# METTL3 inhibitor versus vehicle: whole-cell proteome of cultured human cells (rows 1–391 of 1175)

Cultured human cells were treated with STM, a small-molecule inhibitor of METTL3, or with DMSO vehicle, and whole-cell proteomes were compared. METTL3 is the catalytic subunit of the complex that adds N6-methyladenosine (m6A) to mRNA, and its inhibition is known to slow the growth of many cancer cells.

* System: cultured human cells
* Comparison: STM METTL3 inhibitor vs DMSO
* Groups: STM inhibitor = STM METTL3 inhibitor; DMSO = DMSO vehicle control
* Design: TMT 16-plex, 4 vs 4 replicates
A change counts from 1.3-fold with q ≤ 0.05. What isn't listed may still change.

Of 5421 proteins tested, 687 were higher and 488 lower in “STM inhibitor” than in “DMSO”.

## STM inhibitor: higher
* AGR2, Anterior gradient protein 2 homolog	4.6×, 4/4 agree
* TSPAN3, Tetraspanin-3	3.2×, 4/4 agree
* SOD2, Superoxide dismutase [Mn], mitochondrial	2.8×, 4/4 agree
* SDR16C5, Epidermal retinol dehydrogenase 2	2.7×, 4/4 agree
* STX11, Syntaxin-11	2.6×, 4/4 agree
* TST, Thiosulfate sulfurtransferase	2.5×, 4/4 agree
* PTGES, Prostaglandin E synthase	2.4×, 4/4 agree
* ENTPD3, Ectonucleoside triphosphate diphosphohydrolase 3	2.3×, 4/4 agree
* COA4, Cytochrome c oxidase assembly factor 4 homolog, mitochondrial	2.3×, 4/4 agree
* MEGF9, Multiple epidermal growth factor-like domains protein 9	2.2×, 4/4 agree
* ROR1, Inactive tyrosine-protein kinase transmembrane receptor ROR1	2.2×, 4/4 agree
* CD63, CD63 antigen	2.2×, 4/4 agree
* SLAMF7, SLAM family member 7	2.2×, 4/4 agree
* ACP5, Tartrate-resistant acid phosphatase type 5	2.2×, 4/4 agree
* IL17RA, Interleukin-17 receptor A	2.2×, 4/4 agree
* GGT5, Glutathione hydrolase 5 proenzyme	2.2×, 4/4 agree
* F2RL1, Proteinase-activated receptor 2	2.1×, 4/4 agree
* COA5, Cytochrome c oxidase assembly factor 5	2.1×, 4/4 agree
* BASP1, Brain acid soluble protein 1	2.1×, 4/4 agree
* C18orf32, UPF0729 protein C18orf32	2.1×, 4/4 agree
* CD55, Complement decay-accelerating factor	2.1×, 4/4 agree
* IGFBP6, Insulin-like growth factor-binding protein 6	2.1×, 4/4 agree
* FDFT1, Squalene synthase	2×, 4/4 agree
* RAB27B, Ras-related protein Rab-27B	2×, 4/4 agree
* FAHD1, Oxaloacetate tautomerase FAHD1, mitochondrial	2×, 4/4 agree
* MFSD5, Molybdate-anion transporter	2×, 4/4 agree
* EVI2B, Protein EVI2B	2×, 4/4 agree
* ALAS1, 5-aminolevulinate synthase, non-specific, mitochondrial	2×, 4/4 agree
* ALDH1B1, Aldehyde dehydrogenase X, mitochondrial	2×, 4/4 agree
* GNPTAB, N-acetylglucosamine-1-phosphotransferase subunits alpha/beta	2×, 4/4 agree
* ICAM1, Intercellular adhesion molecule 1	2×, 4/4 agree
* LRP12, Low-density lipoprotein receptor-related protein 12	2×, 4/4 agree
* PTGS2, Prostaglandin G/H synthase 2	2×, 4/4 agree
* CYP1B1, Cytochrome P450 1B1	2×, 4/4 agree
* HDHD3, Haloacid dehalogenase-like hydrolase domain-containing protein 3	2×, 4/4 agree
* ADGRF5, Adhesion G protein-coupled receptor F5	2×, 4/4 agree
* SHANK2, SH3 and multiple ankyrin repeat domains protein 2	2×, 4/4 agree
* SQLE, Squalene monooxygenase	1.9×, 4/4 agree
* FAM177A1, Protein FAM177A1	1.9×, 4/4 agree
* SYTL2, Synaptotagmin-like protein 2	1.9×, 4/4 agree
* RDH14, Retinol dehydrogenase 14	1.9×, 4/4 agree
* SCD, Stearoyl-CoA desaturase	1.9×, 4/4 agree
* GGCX, Vitamin K-dependent gamma-carboxylase	1.9×, 4/4 agree
* ACSL3, Fatty acid CoA ligase Acsl3	1.9×, 4/4 agree
* SYNGR2, Synaptogyrin-2	1.9×, 4/4 agree
* LRP10, Low-density lipoprotein receptor-related protein 10	1.9×, 4/4 agree
* RHOG, Rho-related GTP-binding protein RhoG	1.8×, 4/4 agree
* GGT1, Glutathione hydrolase 1 proenzyme	1.8×, 4/4 agree
* ABCB6, ATP-binding cassette sub-family B member 6	1.8×, 4/4 agree
* MYDGF, Myeloid-derived growth factor	1.8×, 4/4 agree
* MLYCD, Malonyl-CoA decarboxylase, mitochondrial	1.8×, 4/4 agree
* STBD1, Starch-binding domain-containing protein 1	1.8×, 4/4 agree
* IFNGR1, Interferon gamma receptor 1	1.8×, 4/4 agree
* SAA1, Serum amyloid A-1 protein	1.8×, 4/4 agree
* RAB20, Ras-related protein Rab-20	1.8×, 4/4 agree
* PTTG1IP, Pituitary tumor-transforming gene 1 protein-interacting protein	1.8×, 4/4 agree
* DHRS1, Dehydrogenase/reductase SDR family member 1	1.8×, 4/4 agree
* CNTNAP1, Contactin-associated protein 1	1.8×, 4/4 agree
* ITGA1, Integrin alpha-1	1.8×, 4/4 agree
* OASL, 2'-5'-oligoadenylate synthase-like protein	1.8×, 4/4 agree
* SCARB1, Scavenger receptor class B member 1	1.8×, 4/4 agree
* LRPAP1, Alpha-2-macroglobulin receptor-associated protein	1.8×, 4/4 agree
* IFIT2, Interferon-induced protein with tetratricopeptide repeats 2	1.8×, 4/4 agree
* ALPP, Alkaline phosphatase, placental type	1.8×, 4/4 agree
* NUDT6, Nucleoside diphosphate-linked moiety X motif 6	1.8×, 4/4 agree
* KCT2, Keratinocyte-associated transmembrane protein 2	1.8×, 4/4 agree
* TSPAN15, Tetraspanin-15	1.8×, 4/4 agree
* IFIT1, Antiviral innate immune response effector IFIT1	1.8×, 4/4 agree
* NSDHL, Sterol-4-alpha-carboxylate 3-dehydrogenase, decarboxylating	1.8×, 4/4 agree
* PDIA4, Protein disulfide-isomerase A4	1.8×, 4/4 agree
* LPCAT4, Lysophospholipid acyltransferase LPCAT4	1.8×, 4/4 agree
* MAL2, Protein MAL2	1.8×, 4/4 agree
* SYNPO, Synaptopodin	1.8×, 4/4 agree
* F3, Tissue factor	1.7×, 4/4 agree
* S100P, Protein S100-P	1.7×, 4/4 agree
* GALNT1, Polypeptide N-acetylgalactosaminyltransferase 1	1.7×, 4/4 agree
* NDFIP1, NEDD4 family-interacting protein 1	1.7×, 4/4 agree
* APOL2, Apolipoprotein L2	1.7×, 4/4 agree
* P4HB, Protein disulfide-isomerase	1.7×, 4/4 agree
* STOM, Stomatin	1.7×, 4/4 agree
* TMEM59, Transmembrane protein 59	1.7×, 4/4 agree
* TGOLN2, Trans-Golgi network integral membrane protein 2	1.7×, 4/4 agree
* SLC30A1, Proton-coupled zinc antiporter SLC30A1	1.7×, 4/4 agree
* TOR1AIP2, Torsin-1A-interacting protein 2	1.7×, 4/4 agree
* SLC27A3, Long-chain fatty acid transport protein 3	1.7×, 4/4 agree
* PTPRJ, Receptor-type tyrosine-protein phosphatase eta	1.7×, 4/4 agree
* SLC35A4, SLC35A4 upstream open reading frame protein	1.7×, 4/4 agree
* ALDH3A1, Aldehyde dehydrogenase, dimeric NADP-preferring	1.7×, 4/4 agree
* ACSS1, Acetyl-coenzyme A synthetase 2-like, mitochondrial	1.7×, 4/4 agree
* WTAP, Pre-mRNA-splicing regulator WTAP	1.7×, 4/4 agree
* OAS1, 2'-5'-oligoadenylate synthase 1	1.7×, 4/4 agree
* SPINT2, Kunitz-type protease inhibitor 2	1.7×, 4/4 agree
* DPM1, Dolichol-phosphate mannosyltransferase subunit 1	1.7×, 4/4 agree
* NRSN2, Neurensin-2	1.7×, 4/4 agree
* CALR, Calreticulin	1.7×, 4/4 agree
* ERO1A, ERO1-like protein alpha	1.7×, 4/4 agree
* ORAI1, Calcium release-activated calcium channel protein 1	1.7×, 4/4 agree
* SQOR, Sulfide:quinone oxidoreductase, mitochondrial	1.7×, 4/4 agree
* VSTM2L, V-set and transmembrane domain-containing protein 2-like protein	1.7×, 4/4 agree
* CSF2RA, Granulocyte-macrophage colony-stimulating factor receptor subunit alpha	1.7×, 4/4 agree
* MLPH, Melanophilin	1.7×, 4/4 agree
* KIAA2013, Uncharacterized protein KIAA2013	1.7×, 4/4 agree
* RAB27A, Ras-related protein Rab-27A	1.7×, 4/4 agree
* PDIA3, Protein disulfide-isomerase A3	1.7×, 4/4 agree
* PBXIP1, Pre-B-cell leukemia transcription factor-interacting protein 1	1.7×, 4/4 agree
* PRKCSH, Glucosidase 2 subunit beta	1.7×, 4/4 agree
* ENPP1, Ectonucleotide pyrophosphatase/phosphodiesterase family member 1	1.7×, 4/4 agree
* CXADR, Coxsackievirus and adenovirus receptor	1.7×, 4/4 agree
* CYP51A1, Lanosterol 14-alpha demethylase	1.7×, 4/4 agree
* AK3, GTP:AMP phosphotransferase AK3, mitochondrial	1.7×, 4/4 agree
* TTYH3, Protein tweety homolog 3	1.7×, 4/4 agree
* MARCKS, Myristoylated alanine-rich C-kinase substrate	1.7×, 4/4 agree
* TRIM4, E3 ubiquitin-protein ligase TRIM4	1.7×, 4/4 agree
* FARS2, Phenylalanine--tRNA ligase, mitochondrial	1.7×, 4/4 agree
* ALDH1A3, Retinaldehyde dehydrogenase 3	1.7×, 4/4 agree
* STING1, Stimulator of interferon genes protein	1.7×, 4/4 agree
* MARCKSL1, MARCKS-related protein	1.7×, 4/4 agree
* PEX13, Peroxisomal membrane protein PEX13	1.7×, 4/4 agree
* NIPSNAP3A, Protein NipSnap homolog 3A	1.7×, 4/4 agree
* MERTK, Tyrosine-protein kinase Mer	1.7×, 4/4 agree
* GOLGA5, Golgin subfamily A member 5	1.7×, 4/4 agree
* CYBC1, Cytochrome b-245 chaperone 1	1.7×, 4/4 agree
* GHDC, GH3 domain-containing protein	1.6×, 4/4 agree
* TNFRSF21, Tumor necrosis factor receptor superfamily member 21	1.6×, 4/4 agree
* SPART, Spartin	1.6×, 4/4 agree
* PLLP, Plasmolipin	1.6×, 4/4 agree
* HEG1, Protein HEG homolog 1	1.6×, 4/4 agree
* DCUN1D3, DCN1-like protein 3	1.6×, 4/4 agree
* PPIB, Peptidyl-prolyl cis-trans isomerase B	1.6×, 4/4 agree
* SYTL4, Synaptotagmin-like protein 4	1.6×, 4/4 agree
* ITGA5, Integrin alpha-5	1.6×, 4/4 agree
* SLC35A1, CMP-sialic acid transporter	1.6×, 4/4 agree
* RNF11, RING finger protein 11	1.6×, 4/4 agree
* RHOB, Rho-related GTP-binding protein RhoB	1.6×, 4/4 agree
* ISCA2, Iron-sulfur cluster assembly 2 homolog, mitochondrial	1.6×, 4/4 agree
* HMOX2, Heme oxygenase 2	1.6×, 4/4 agree
* RETSAT, All-trans-retinol 13,14-reductase	1.6×, 4/4 agree
* PARS2, Probable proline--tRNA ligase, mitochondrial	1.6×, 4/4 agree
* DNAJC3, DnaJ homolog subfamily C member 3	1.6×, 4/4 agree
* SPPL2B, Signal peptide peptidase-like 2B	1.6×, 4/4 agree
* IFIT3, Interferon-induced protein with tetratricopeptide repeats 3	1.6×, 4/4 agree
* AREL1, Apoptosis-resistant E3 ubiquitin protein ligase 1	1.6×, 4/4 agree
* LRP5, Low-density lipoprotein receptor-related protein 5	1.6×, 4/4 agree
* DNAJB11, DnaJ homolog subfamily B member 11	1.6×, 4/4 agree
* PRSS23, Serine protease 23	1.6×, 4/4 agree
* IL13RA1, Interleukin-13 receptor subunit alpha-1	1.6×, 4/4 agree
* MFAP3, Microfibril-associated glycoprotein 3	1.6×, 4/4 agree
* F2R, Proteinase-activated receptor 1	1.6×, 4/4 agree
* TMEM97, Sigma intracellular receptor 2	1.6×, 4/4 agree
* ABCC3, ATP-binding cassette sub-family C member 3	1.6×, 4/4 agree
* SCO2, Protein SCO2 homolog, mitochondrial	1.6×, 4/4 agree
* SDF2L1, Stromal cell-derived factor 2-like protein 1	1.6×, 4/4 agree
* MBLAC2, Acyl-coenzyme A thioesterase MBLAC2	1.6×, 4/4 agree
* BCAP31, B-cell receptor-associated protein 31	1.6×, 4/4 agree
* SLC4A11, Solute carrier family 4 member 11	1.6×, 4/4 agree
* CYB5A, Cytochrome b5	1.6×, 4/4 agree
* RETREG3, Reticulophagy regulator 3	1.6×, 4/4 agree
* GSTK1, Glutathione S-transferase kappa 1	1.6×, 4/4 agree
* GOLM1, Golgi membrane protein 1	1.6×, 4/4 agree
* TM9SF1, Transmembrane 9 superfamily member 1	1.6×, 4/4 agree
* OPA3, Optic atrophy 3 protein	1.6×, 4/4 agree
* CTSD, Cathepsin D	1.6×, 4/4 agree
* CPT2, Carnitine O-palmitoyltransferase 2, mitochondrial	1.6×, 4/4 agree
* SMIM26, Small integral membrane protein 26	1.6×, 4/4 agree
* MMP3, Stromelysin-1	1.6×, 4/4 agree
* NPTN, Neuroplastin	1.6×, 4/4 agree
* PLA2G4A, Cytosolic phospholipase A2	1.6×, 4/4 agree
* CISD1, CDGSH iron-sulfur domain-containing protein 1	1.6×, 4/4 agree
* DHRS7, Dehydrogenase/reductase SDR family member 7	1.6×, 4/4 agree
* HINT3, Adenosine 5'-monophosphoramidase HINT3	1.6×, 4/4 agree
* NENF, Neudesin	1.6×, 4/4 agree
* TEX264, Testis-expressed protein 264	1.6×, 4/4 agree
* MECR, Enoyl-[acyl-carrier-protein] reductase, mitochondrial	1.6×, 4/4 agree
* PDIA6, Protein disulfide-isomerase A6	1.6×, 4/4 agree
* PDK1, [Pyruvate dehydrogenase (acetyl-transferring)] kinase isozyme 1, mitochondrial	1.6×, 4/4 agree
* POMGNT2, Protein O-linked-mannose beta-1,4-N-acetylglucosaminyltransferase 2	1.6×, 4/4 agree
* ACOT1, Acyl-coenzyme A thioesterase 1	1.6×, 4/4 agree
* PLXND1, Plexin-D1	1.6×, 4/4 agree
* C1GALT1, Glycoprotein-N-acetylgalactosamine 3-beta-galactosyltransferase 1	1.6×, 4/4 agree
* SUMF2, Inactive C-alpha-formylglycine-generating enzyme 2	1.6×, 4/4 agree
* LSR, Lipolysis-stimulated lipoprotein receptor	1.6×, 4/4 agree
* CRTAP, Cartilage-associated protein	1.6×, 4/4 agree
* FKBP7, Peptidyl-prolyl cis-trans isomerase FKBP7	1.6×, 4/4 agree
* MANF, Mesencephalic astrocyte-derived neurotrophic factor	1.6×, 4/4 agree
* NCSTN, Nicastrin	1.6×, 4/4 agree
* CD14, Monocyte differentiation antigen CD14	1.6×, 4/4 agree
* METTL15, 12S rRNA N(4)-cytidine methyltransferase METTL15	1.6×, 4/4 agree
* CALU, Calumenin	1.5×, 4/4 agree
* EPHX1, Epoxide hydrolase 1	1.5×, 4/4 agree
* SLC12A9, Solute carrier family 12 member 9	1.5×, 4/4 agree
* SLC38A2, Sodium-coupled neutral amino acid symporter 2	1.5×, 4/4 agree
* CPD, Carboxypeptidase D	1.5×, 4/4 agree
* SMIM12, Small integral membrane protein 12	1.5×, 4/4 agree
* COX17, Cytochrome c oxidase copper chaperone	1.5×, 4/4 agree
* MISP, Mitotic interactor and substrate of PLK1	1.5×, 4/4 agree
* CD47, Leukocyte surface antigen CD47	1.5×, 4/4 agree

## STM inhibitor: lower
* TXNDC17, Thioredoxin domain-containing protein 17	2.2×, 4/4 agree
* BANF1, Barrier-to-autointegration factor	2.1×, 4/4 agree
* ANP32E, Acidic leucine-rich nuclear phosphoprotein 32 family member E	2×, 4/4 agree
* SH3KBP1, SH3 domain-containing kinase-binding protein 1	1.9×, 4/4 agree
* HMGA1, High mobility group protein HMG-I/HMG-Y	1.9×, 4/4 agree
* HMGB1, High mobility group protein B1	1.9×, 4/4 agree
* HMGB2, High mobility group protein B2	1.9×, 4/4 agree
* DCK, Deoxycytidine kinase	1.9×, 4/4 agree
* SSRP1, FACT complex subunit SSRP1	1.8×, 4/4 agree
* CTPS2, CTP synthase 2	1.8×, 4/4 agree
* WDR43, WD repeat-containing protein 43	1.8×, 4/4 agree
* MT1H, Metallothionein-1H	1.7×, 4/4 agree
* NAMPT, Nicotinamide phosphoribosyltransferase	1.7×, 4/4 agree
* HEATR1, HEAT repeat-containing protein 1	1.7×, 4/4 agree
* RGS10, Regulator of G-protein signaling 10	1.7×, 4/4 agree
* CREB3L1, Cyclic AMP-responsive element-binding protein 3-like protein 1	1.7×, 4/4 agree
* APCDD1L, Protein APCDD1-like	1.7×, 4/4 agree
* ZZEF1, Zinc finger ZZ-type and EF-hand domain-containing protein 1	1.7×, 4/4 agree
* ASAP1, Arf-GAP with SH3 domain, ANK repeat and PH domain-containing protein 1	1.7×, 4/4 agree
* PTGES3, Prostaglandin E synthase 3	1.7×, 4/4 agree
* ILKAP, Integrin-linked kinase-associated serine/threonine phosphatase 2C	1.7×, 4/4 agree
* OSTM1, Osteopetrosis-associated transmembrane protein 1	1.7×, 4/4 agree
* RNASEH2B, Ribonuclease H2 subunit B	1.7×, 4/4 agree
* MRTO4, mRNA turnover protein 4 homolog	1.7×, 4/4 agree
* SMAP, Small acidic protein	1.7×, 4/4 agree
* FARSB, Phenylalanine--tRNA ligase beta subunit	1.7×, 4/4 agree
* TYMS, Thymidylate synthase	1.7×, 4/4 agree
* AARSD1, Alanyl-tRNA editing protein Aarsd1	1.6×, 4/4 agree
* PCNA, Proliferating cell nuclear antigen	1.6×, 4/4 agree
* EIF6, Eukaryotic translation initiation factor 6	1.6×, 4/4 agree
* NOP58, Nucleolar protein 58	1.6×, 4/4 agree
* RFC5, Replication factor C subunit 5	1.6×, 4/4 agree
* TCEA1, Transcription elongation factor A protein 1	1.6×, 4/4 agree
* NOL11, Nucleolar protein 11	1.6×, 4/4 agree
* PUM3, Pumilio homolog 3	1.6×, 4/4 agree
* ASNS, Asparagine synthetase [glutamine-hydrolyzing]	1.6×, 4/4 agree
* PDAP1, 28 kDa heat- and acid-stable phosphoprotein	1.6×, 4/4 agree
* SUB1, Activated RNA polymerase II transcriptional coactivator p15	1.6×, 4/4 agree
* EIF5A2, Eukaryotic translation initiation factor 5A-2	1.6×, 4/4 agree
* RCC2, Protein RCC2	1.6×, 4/4 agree
* ABRAXAS1, BRCA1-A complex subunit Abraxas 1	1.6×, 4/4 agree
* S100A2, Protein S100-A2	1.6×, 4/4 agree
* FKBP1A, Peptidyl-prolyl cis-trans isomerase FKBP1A	1.6×, 4/4 agree
* CASP4, Caspase-4	1.6×, 4/4 agree
* DCAF13, DDB1- and CUL4-associated factor 13	1.6×, 4/4 agree
* TRMT1, tRNA (guanine(26)-N(2))-dimethyltransferase	1.6×, 4/4 agree
* UTP6, U3 small nucleolar RNA-associated protein 6 homolog	1.6×, 4/4 agree
* SSB, Lupus La protein	1.6×, 4/4 agree
* FARSA, Phenylalanine--tRNA ligase alpha subunit	1.6×, 4/4 agree
* NOC2L, Nucleolar complex protein 2 homolog	1.6×, 4/4 agree
* NACA, Nascent polypeptide-associated complex subunit alpha, muscle-specific form	1.6×, 4/4 agree
* SMYD3, Histone-lysine N-methyltransferase SMYD3	1.6×, 4/4 agree
* PBK, Lymphokine-activated killer T-cell-originated protein kinase	1.6×, 4/4 agree
* TFAM, Transcription factor A, mitochondrial	1.6×, 4/4 agree
* RPS7, Small ribosomal subunit protein eS7	1.6×, 4/4 agree
* CFDP1, Craniofacial development protein 1	1.6×, 4/4 agree
* CHORDC1, Cysteine and histidine-rich domain-containing protein 1	1.6×, 4/4 agree
* PGM2L1, Glucose 1,6-bisphosphate synthase	1.6×, 4/4 agree
* EIF5A, Eukaryotic translation initiation factor 5A-1	1.6×, 4/4 agree
* RPA2, Replication protein A 32 kDa subunit	1.6×, 4/4 agree
* DIMT1, Dimethyladenosine transferase	1.6×, 4/4 agree
* SAMHD1, Deoxynucleoside triphosphate triphosphohydrolase SAMHD1	1.6×, 4/4 agree
* CTPS1, CTP synthase 1	1.5×, 4/4 agree
* MT2A, Metallothionein-2	1.5×, 4/4 agree
* ABCE1, ATP-binding cassette sub-family E member 1	1.5×, 4/4 agree
* TBC1D5, TBC1 domain family member 5	1.5×, 4/4 agree
* ATR, Serine/threonine-protein kinase ATR	1.5×, 4/4 agree
* WDR6, tRNA (34-2'-O)-methyltransferase regulator WDR6	1.5×, 4/4 agree
* AACS, Acetoacetyl-CoA synthetase	1.5×, 4/4 agree
* WDR12, Ribosome biogenesis protein WDR12	1.5×, 4/4 agree
* PHPT1, 14 kDa phosphohistidine phosphatase	1.5×, 4/4 agree
* RPS9, Small ribosomal subunit protein uS4	1.5×, 4/4 agree
* SUPT16H, FACT complex subunit SPT16	1.5×, 4/4 agree
* EMG1, Ribosomal RNA small subunit methyltransferase NEP1	1.5×, 4/4 agree
* NARS1, Asparagine--tRNA ligase, cytoplasmic	1.5×, 4/4 agree
* MTHFD1, C-1-tetrahydrofolate synthase, cytoplasmic	1.5×, 4/4 agree
* UTP15, U3 small nucleolar RNA-associated protein 15 homolog	1.5×, 4/4 agree
* DENR, Density-regulated protein	1.5×, 4/4 agree
* LIG1, DNA ligase 1	1.5×, 4/4 agree
* YTHDC2, 3'-5' RNA helicase YTHDC2	1.5×, 4/4 agree
* RPS4X, Small ribosomal subunit protein eS4, X isoform	1.5×, 4/4 agree
* RSL24D1, Probable ribosome biogenesis protein RLP24	1.5×, 4/4 agree
* LIG3, DNA ligase 3	1.5×, 4/4 agree
* NVL, Nuclear valosin-containing protein-like	1.5×, 4/4 agree
* HAT1, Histone acetyltransferase type B catalytic subunit	1.5×, 4/4 agree
* EIF4A1, Eukaryotic initiation factor 4A-I	1.5×, 4/4 agree
* TP53, Cellular tumor antigen p53	1.5×, 4/4 agree
* MOCS2, Molybdopterin synthase sulfur carrier subunit	1.5×, 4/4 agree
* OARD1, ADP-ribose glycohydrolase OARD1	1.5×, 4/4 agree
* UBA2, SUMO-activating enzyme subunit 2	1.5×, 4/4 agree
* MAGEC2, Melanoma-associated antigen C2	1.5×, 4/4 agree
* BTF3, Transcription factor BTF3	1.5×, 4/4 agree
* FOSL1, Fos-related antigen 1	1.5×, 4/4 agree
* RRP15, RRP15-like protein	1.5×, 4/4 agree
* YTHDF3, YTH domain-containing family protein 3	1.5×, 4/4 agree
* MTRR, Methionine synthase reductase	1.5×, 4/4 agree
* RPS24, Small ribosomal subunit protein eS24	1.5×, 4/4 agree
* NME7, Nucleoside diphosphate kinase homolog 7	1.5×, 4/4 agree
* HSP90AB4P, Putative heat shock protein HSP 90-beta 4	1.5×, 4/4 agree
* RPS8, Small ribosomal subunit protein eS8	1.5×, 4/4 agree
* EIF4H, Eukaryotic translation initiation factor 4H	1.5×, 4/4 agree
* UBR7, Putative E3 ubiquitin-protein ligase UBR7	1.5×, 4/4 agree
* YARS1, Tyrosine--tRNA ligase, cytoplasmic	1.5×, 4/4 agree
* MAPRE2, Microtubule-associated protein RP/EB family member 2	1.5×, 4/4 agree
* NASP, Nuclear autoantigenic sperm protein	1.5×, 4/4 agree
* NDC80, Kinetochore protein NDC80 homolog	1.5×, 4/4 agree
* GTPBP4, GTP-binding protein 4	1.5×, 4/4 agree
* PRMT3, Protein arginine N-methyltransferase 3	1.5×, 4/4 agree
* NSA2, Ribosome biogenesis protein NSA2 homolog	1.5×, 4/4 agree
* NR2F2, COUP transcription factor 2	1.5×, 4/4 agree
* SNU13, NHP2-like protein 1	1.5×, 4/4 agree
* HYPK, Huntingtin-interacting protein K	1.5×, 4/4 agree
* TSN, Translin	1.5×, 4/4 agree
* EXOSC5, Exosome complex component RRP46	1.5×, 4/4 agree
* DIS3, Exosome complex exonuclease RRP44	1.5×, 4/4 agree
* CEP290, Centrosomal protein of 290 kDa	1.5×, 4/4 agree
* RPS6, Small ribosomal subunit protein eS6	1.5×, 4/4 agree
* BZW1, eIF5-mimic protein 2	1.5×, 4/4 agree
* TSR1, Pre-rRNA-processing protein TSR1 homolog	1.5×, 4/4 agree
* BTF3L4, Transcription factor BTF3 homolog 4	1.5×, 4/4 agree
* XRCC6, X-ray repair cross-complementing protein 6	1.5×, 4/4 agree
* TIPRL, TIP41-like protein	1.5×, 4/4 agree
* SMS, Spermine synthase	1.5×, 4/4 agree
* LRRC40, Leucine-rich repeat-containing protein 40	1.5×, 4/4 agree
* NAA16, N-alpha-acetyltransferase 16, NatA auxiliary subunit	1.5×, 4/4 agree
* NOP16, Nucleolar protein 16	1.5×, 4/4 agree
* MKRN2, E3 ubiquitin-protein ligase makorin-2	1.5×, 4/4 agree
* ANOS1, Anosmin-1	1.5×, 4/4 agree
* RRP9, U3 small nucleolar RNA-interacting protein 2	1.5×, 4/4 agree
* DCP2, m7GpppN-mRNA hydrolase	1.5×, 4/4 agree
* NPM3, Nucleoplasmin-3	1.5×, 4/4 agree
* ATOX1, Copper transport protein ATOX1	1.5×, 4/4 agree
* RASA1, Ras GTPase-activating protein 1	1.5×, 4/4 agree
* CRABP2, Cellular retinoic acid-binding protein 2	1.4×, 4/4 agree
* EIF4A2, Eukaryotic initiation factor 4A-II	1.4×, 4/4 agree
* RPS26, Small ribosomal subunit protein eS26	1.4×, 4/4 agree
* UBA3, NEDD8-activating enzyme E1 catalytic subunit	1.4×, 4/4 agree
* GNL3L, Guanine nucleotide-binding protein-like 3-like protein	1.4×, 4/4 agree
* SET, Protein SET	1.4×, 4/4 agree
* GTF2I, General transcription factor II-I	1.4×, 4/4 agree
* ANP32A, Acidic leucine-rich nuclear phosphoprotein 32 family member A	1.4×, 4/4 agree
* ZC3H15, Zinc finger CCCH domain-containing protein 15	1.4×, 4/4 agree
* RFC2, Replication factor C subunit 2	1.4×, 4/4 agree
* ARHGAP18, Rho GTPase-activating protein 18	1.4×, 4/4 agree
* COMMD9, COMM domain-containing protein 9	1.4×, 4/4 agree
* TRMT61A, tRNA (adenine(58)-N(1))-methyltransferase catalytic subunit TRMT61A	1.4×, 4/4 agree
* RRP12, RRP12-like protein	1.4×, 4/4 agree
* RPS13, Small ribosomal subunit protein uS15	1.4×, 4/4 agree
* GCLM, Glutamate--cysteine ligase regulatory subunit	1.4×, 4/4 agree
* FAM118B, Protein FAM118B	1.4×, 4/4 agree
* RPS12, Small ribosomal subunit protein eS12	1.4×, 4/4 agree
* EEF1A2, Elongation factor 1-alpha 2	1.4×, 4/4 agree
* RANBP1, Ran-specific GTPase-activating protein	1.4×, 4/4 agree
* PUS7, Pseudouridylate synthase 7 homolog	1.4×, 4/4 agree
* PMM2, Phosphomannomutase 2	1.4×, 4/4 agree
* BTAF1, TATA-binding protein-associated factor 172	1.4×, 4/4 agree
* RWDD1, RWD domain-containing protein 1	1.4×, 4/4 agree
* GINS4, DNA replication complex GINS protein SLD5	1.4×, 4/4 agree
* PRMT1, Protein arginine N-methyltransferase 1	1.4×, 4/4 agree
* SAE1, SUMO-activating enzyme subunit 1	1.4×, 4/4 agree
* JMJD6, Bifunctional arginine demethylase and lysyl-hydroxylase JMJD6	1.4×, 4/4 agree
* CASC3, Protein CASC3	1.4×, 4/4 agree
* H3-3A, Histone H3.3	1.4×, 4/4 agree
* H4C1, Histone H4	1.4×, 4/4 agree
* PSMG2, Proteasome assembly chaperone 2	1.4×, 4/4 agree
* EIF3J, Eukaryotic translation initiation factor 3 subunit J	1.4×, 4/4 agree
* ENO3, Beta-enolase	1.4×, 4/4 agree
* NAE1, NEDD8-activating enzyme E1 regulatory subunit	1.4×, 4/4 agree
* SNX2, Sorting nexin-2	1.4×, 4/4 agree
* NPM1, Nucleophosmin	1.4×, 4/4 agree
* EEF1A1, Elongation factor 1-alpha 1	1.4×, 4/4 agree
* MSH2, DNA mismatch repair protein Msh2	1.4×, 4/4 agree
* FBL, rRNA 2'-O-methyltransferase fibrillarin	1.4×, 4/4 agree
* OLA1, Obg-like ATPase 1	1.4×, 4/4 agree
* ACAT2, Acetyl-CoA acetyltransferase, cytosolic	1.4×, 4/4 agree
* UTP20, Small subunit processome component 20 homolog	1.4×, 4/4 agree
* RPS11, Small ribosomal subunit protein uS17	1.4×, 4/4 agree
* NOP14, Nucleolar protein 14	1.4×, 4/4 agree
* IMPDH1, Inosine-5'-monophosphate dehydrogenase 1	1.4×, 4/4 agree
* TUBA1C, Tubulin alpha-1C chain	1.4×, 4/4 agree
* TUBA1A, Tubulin alpha-1A chain	1.4×, 4/4 agree
* NAA15, N-alpha-acetyltransferase 15, NatA auxiliary subunit	1.4×, 4/4 agree
* RPS3, Small ribosomal subunit protein uS3	1.4×, 4/4 agree
* PBDC1, Protein PBDC1	1.4×, 4/4 agree
* DPP9, Dipeptidyl peptidase 9	1.4×, 4/4 agree
* NOL10, Nucleolar protein 10	1.4×, 4/4 agree
* RABGGTB, Geranylgeranyl transferase type-2 subunit beta	1.4×, 4/4 agree
* RPS2, Small ribosomal subunit protein uS5	1.4×, 4/4 agree
* SUGT1, Protein SGT1 homolog	1.4×, 4/4 agree
* KATNA1, Katanin p60 ATPase-containing subunit A1	1.4×, 4/4 agree
* POLE3, DNA polymerase epsilon subunit 3	1.4×, 4/4 agree
* ZMIZ1, Zinc finger MIZ domain-containing protein 1	1.4×, 4/4 agree
* RAD18, E3 ubiquitin-protein ligase RAD18	1.4×, 4/4 agree
* NAA50, N-alpha-acetyltransferase 50	1.4×, 4/4 agree
* APBB1IP, Amyloid beta A4 precursor protein-binding family B member 1-interacting protein	1.4×, 4/4 agree

Proteins of DNA replication and proliferation are lower, including PCNA, TYMS, POLA2 and the FACT subunit SSRP1, along with the chromatin proteins HMGB1, HMGB2 and HMGA1 and the ribosome-biogenesis factors HEATR1, WDR43, MRTO4 and RSL24D1. Among the higher proteins are AGR2, SOD2 and several proteins of secretory and exosome traffic, including CD63, RAB27A and RAB27B.